# Sus scrofa Uncharacterized protein (RABGAP1L) [ENSSSCP00000016435]

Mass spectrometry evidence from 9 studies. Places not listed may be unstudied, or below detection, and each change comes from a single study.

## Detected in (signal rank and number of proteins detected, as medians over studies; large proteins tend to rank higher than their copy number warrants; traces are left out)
left atrium — #760 of 5200 (1 study)
right atrium — #960 of 5200 (1 study)
endometrium — #1400 of 5100 (1 study)
heart — #1200 of 2400 (1 study)
cerebral cortex — #2100 of 4600 (1 study)
peripheral blood mononuclear cells — #1800 of 2800 (1 study)
pancreatic ductal organoids — #3700 of 8300 (1 study)
pancreas — #4200 of 6500 (2 studies, 4000 to 4300)
pituitary gland — #4300 of 6400 (1 study)

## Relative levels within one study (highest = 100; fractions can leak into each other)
left atrium 100, right atrium 63, left ventricle 3, right ventricle 1

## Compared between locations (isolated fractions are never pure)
left atrium vs left ventricle [heart tissue biopsies of pigs]: 27-fold higher (n=3)
right atrium vs right ventricle [heart tissue biopsies of pigs]: 52-fold higher (n=3)